Dystrobrevin beta (Dtnb) in Mus musculus

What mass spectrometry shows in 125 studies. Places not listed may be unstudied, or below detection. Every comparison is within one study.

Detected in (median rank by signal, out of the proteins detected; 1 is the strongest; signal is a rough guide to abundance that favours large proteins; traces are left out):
- glomerulus: rank 1200 of 7400 (2 studies, 1100 to 1300)
- orthotopic ovarian tumor: rank 510 of 930 (1 study)
- submandibular gland: rank 1100 of 3900 (1 study)
- kidney glomerulus: rank 1700 of 8800 (1 study)
- mesangial cells: rank 1100 of 3500 (1 study)
- pancreas: rank 2000 of 7400 (2 studies, 1300 to 2800)
- sublingual gland: rank 1500 of 3900 (1 study)
- testis: rank 2900 of 8900 (2 studies, 2700 to 3100)
- podocytes: rank 2300 of 5500 (2 studies, 1300 to 3400)
- NIH-3T3 cells: rank 2500 of 6200 (2 studies, 2300 to 2700)
- kidney tubules: rank 2500 of 5600 (1 study)
- hepatocytes: rank 2800 of 7100 (2 studies, 2600 to 3000)
- lung fibroblasts: rank 3000 of 7100 (1 study)
- kidney: rank 3000 of 6200 (12 studies, middle half 2600 to 3500)
- mIMCD-3 cells: rank 2700 of 5100 (2 studies, 2500 to 2900)
- primary hepatocytes: rank 2700 of 4900 (2 studies, 2600 to 2800)
- spermatocytes: rank 3200 of 7000 (1 study)
- kidney medullary cells: rank 2600 of 4200 (1 study)
- liver: rank 3000 of 5700 (29 studies, middle half 2500 to 3800)
- striatum: rank 3400 of 7200 (4 studies, 2500 to 4400)
- glomeruli: rank 4100 of 9700 (1 study)
- LM3 cells: rank 3300 of 5800 (1 study)
- ML-1 cells: rank 3700 of 7100 (1 study)
- nucleus pulposus: rank 2900 of 4300 (1 study)
- thoracic aorta: rank 4200 of 7900 (1 study)
- embryonic fibroblasts: rank 4500 of 8900 (2 studies, 4300 to 4800)
- lung: rank 4400 of 8200 (6 studies, 3200 to 6000)
- brain: rank 4200 of 7600 (8 studies, middle half 3900 to 4900)
- ovary: rank 4100 of 6900 (2 studies, 3800 to 4400)
- sciatic nerve: rank 4000 of 6400 (3 studies, 2100 to 4800)
- thalamus: rank 4700 of 8800 (1 study)
- embryonic stem cells: rank 4300 of 7200 (5 studies, 2600 to 4800)
- MIN6 cells: rank 4700 of 8300 (1 study)
- pancreatic islets: rank 4400 of 7000 (2 studies, 2900 to 5900)
- hippocampus: rank 4400 of 6700 (6 studies, 3900 to 4800)
- forebrain: rank 4700 of 7600 (1 study)
- primary neurons: rank 5200 of 9200 (1 study)
- fibroblasts: rank 4900 of 7900 (1 study)
- cerebral cortex: rank 4800 of 7200 (3 studies, 4600 to 5900)
- Hepa 1-6 cells: rank 5000 of 7800 (1 study)
- BV-2 cells: rank 5300 of 8100 (1 study)
- spermatogonia: rank 5100 of 7300 (1 study)
- thymus: rank 5300 of 8000 (1 study)
- hippocampal neurons: rank 5500 of 8000 (1 study)
- dorsal root ganglion: rank 5800 of 8800 (2 studies, 4900 to 6700)

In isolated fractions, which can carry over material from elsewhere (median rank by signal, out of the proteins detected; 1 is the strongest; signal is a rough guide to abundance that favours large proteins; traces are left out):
- E0771 LM2 cells, plasma membrane: rank 830 of 3300 (1 study)

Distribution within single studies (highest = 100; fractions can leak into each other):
- mesangial cells 100, podocytes 95, glomerular endothelial cells 15

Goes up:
- brain of C57BL/6J mice | 4 weeks vs 1 week of age | 1.9× (n=9)
- mouse embryonic fibroblasts and early iPSC colonies during reprogramming with Yamanaka factors | CYLD-deficient vs wild-type, day 4 of reprogramming | 2.3× (n=3)
- immortalized mouse embryonic fibroblasts | Clpp knockout plus Lonp1 knockdown vs control | 2.1× (n=3)
- mouse embryonic stem cells (E14TG2a) differentiated towards epiblast-like cells | 72 h of epiblast-like cell induction vs untreated | 1.7× (n=4)
- 46C mouse embryonic stem cells | 2i + LIF medium vs serum + LIF medium | 1.9× (n=2)
- mouse CCE embryonic stem cells | Lsd1 knockout vs wild type | 1.6× (n=4)
- hippocampus of adult mice | type 2 diabetes (DMSO vehicle) vs healthy control | quantified only in diabetic DMSO (n=4)
- kidney of C57BL/6J mice | 4 weeks vs 1 week of age | 1.9× (n=10)
- matrix vesicles isolated from extracellular matrix of MC3T3-E1 mouse osteoblast cultures | day 21 vs day 7 of osteogenic differentiation | 2.2× (n=3)
- mouse NIH-3T3 fibroblasts | valinomycin with oleic acid vs valinomycin alone | quantified only in Valinomycin + oleic acid (n=3)
- primary hepatocytes isolated from liver of adult male C57BL/6NTac mice and 2D-cultured vs liver of adult male C57BL/6NTac mice | 24 h 2D culture of primary hepatocytes vs whole liver | quantified only in Cultured 24 h (n=8)
- sciatic nerve of C57BL/6J mice | 14-week-old vs 4-week-old females | 1.6× (n=3)

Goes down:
- secreted proteins in concentrated culture supernatant of mouse 9091 pancreatic cancer cells | trametinib plus nintedanib (3 days) vs untreated | quantified only in 9091 control (n=3)
- secreted proteins in concentrated culture supernatant of mouse 9091 pancreatic cancer cells | trametinib plus nintedanib (7 days) vs untreated | 1.8× (n=3)
- C2C12 mouse myotubes | T-cadherin siRNA vs control siRNA | 2.2× (n=4)
- mouse embryonic stem cell-derived gastruloids | 96 h vs 0 h | quantified only in 0 h (n=3)
- mouse embryonic stem cell-derived gastruloids | 120 h vs 0 h | 1.5× (n=3)
- mitochondria isolated from liver of adult C3H/HeJ mice | DEN-induced tumor vs saline-treated liver | 2.8× (n=8)
- sciatic nerve of 4-week-old female mice | spared nerve injury vs sham surgery, 14 days after | quantified only in female 4w sham d14 (n=5)
- sorted male germ cells from mouse testis | early pachytene vs zygotene spermatocytes | 3.3× (n=3)
- sorted male germ cells from mouse testis | early diplotene vs late pachytene spermatocytes | 1.6× (n=3)

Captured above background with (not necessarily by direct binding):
- streptavidin pull-downs of biotinylated proteins from mouse cortical neurons | PSD95 turboID vs cytosolic turboID | quantified only in PSD95 turboID (n=2)
- anti-GFP pull-downs from mouse MIN6 cells expressing GFP-liprin-α1 vs anti-GFP pull-downs from mouse MIN6 cells expressing GFP | GFP-liprin-α1 pull-down vs GFP alone, basal glucose | quantified only in Liprin basal (n=3)

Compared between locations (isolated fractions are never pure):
- Mus musculus | cTECs vs mTECs | 1.4× higher (n=3)
- Mus musculus | kidney vs brain | 1.5× higher (n=2)
- Mus musculus | liver vs brain | 1.4× higher (n=2)
- Mus musculus nuclear extract | lung vs liver, ZT7 | 1.6× lower (n=3)
- Mus musculus | mesangial cells vs endothelial cells | 6.7× higher (n=5)
- Mus musculus | podocytes vs endothelial cells | 5.7× higher (n=5)
- Mus musculus T-cell blasts | TIS vs parental cell lysate | 18× higher (n=3)
- Mus musculus T-cell blasts | exosomes vs parental cell lysate | 62× higher (n=3)
- Mus musculus T-cell blasts | TIS vs parental cell lysate | 24× higher (n=3)

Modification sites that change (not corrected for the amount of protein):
- S364 phosphorylation (O70585): ULK1/ULK2 double knockout mouse embryonic fibroblasts | HBSS starvation (1 h) vs fed DMEM, in ULK1-re-expressing cells | 1.7× higher (n=5)
- S364 phosphorylation (O70585): ULK1/ULK2 double knockout mouse embryonic fibroblasts | human ULK1 re-expression vs vector control, both starved in HBSS | 4.8× higher (n=5)
- S394 phosphorylation (O70585): quiescent primary lung fibroblasts from mice, grown to confluence in culture | 32 °C vs 37 °C, both in 350 mOsm/l medium | 1.3× higher (n=2)
- S524 phosphorylation (O70585): mouse Ba/F3 pro-B cells expressing JAK2 | JAK2 V617F vs wild-type JAK2, both untreated | 4.8× lower (n=4)
- S524 phosphorylation (O70585): mouse Ba/F3 pro-B cells expressing JAK2 | EPO vs untreated, wild-type JAK2 | 4.2× lower (n=4)
- T468 phosphorylation (O70585): ULK1/ULK2 double knockout mouse embryonic fibroblasts | HBSS starvation (1 h) vs fed DMEM, in ULK1-re-expressing cells | 1.6× lower (n=5)
- T468 phosphorylation (O70585): quiescent primary lung fibroblasts from mice, grown to confluence in culture | 450 mOsm/l medium vs 350 mOsm/l control, both at 37 °C | 1.5× higher (n=2)
- T468 phosphorylation (O70585): quiescent primary lung fibroblasts from mice, grown to confluence in culture | 32 °C vs 37 °C, both in 350 mOsm/l medium | 1.4× lower (n=2)
- T527 phosphorylation (O70585): mouse Ba/F3 pro-B cells expressing JAK2 | JAK2 V617F vs wild-type JAK2, both untreated | 4.9× lower (n=4)